== Negative-mode cardiolipins and phosphatidylglycerols in wild-type mouse heart ==

Hearts were taken from 75-day-old wild-type mice fed a control diet. Lipids were extracted with isopropanol and measured by reversed-phase LC-MS in negative ion mode. The species reported here are cardiolipins, phosphatidylglycerols and a phosphatidic acid. Cardiolipin is the signature lipid of the inner mitochondrial membrane and is made from phosphatidylglycerol.

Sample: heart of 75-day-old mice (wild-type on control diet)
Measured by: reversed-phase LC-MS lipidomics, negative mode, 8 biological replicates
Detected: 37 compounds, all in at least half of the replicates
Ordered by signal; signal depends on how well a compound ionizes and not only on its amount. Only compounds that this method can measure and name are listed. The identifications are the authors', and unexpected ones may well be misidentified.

CL 72:8; CL 72:7; PG 34:1; PG 36:1; CL 76:12; CL 72:6; CL 74:9; CL 76:11; CL 74:8; PG 34:2; PG 34:0; CL 72:5; CL 76:10; CL 74:10; CL 74:7; CL 72:9; CL 78:13; CL 74:6; CL 74:11; PG 36:2; PG 36:3; PG 36:4; PG 40:7; PG 40:6; PG 40:8; PG 38:5; CL 73:8; PG 44:12.
PG 44:11; PG 33:1; PG 42:10; PG 38:2; CL 71:4; PG 42:9; PG 34:3; PG 36:5; PA 34:3.

CL 72:8, which matches tetralinoleoyl cardiolipin, leads the list, as expected for heart mitochondria. Cardiolipins carrying docosahexaenoic acid, such as CL 76:12, rank lower.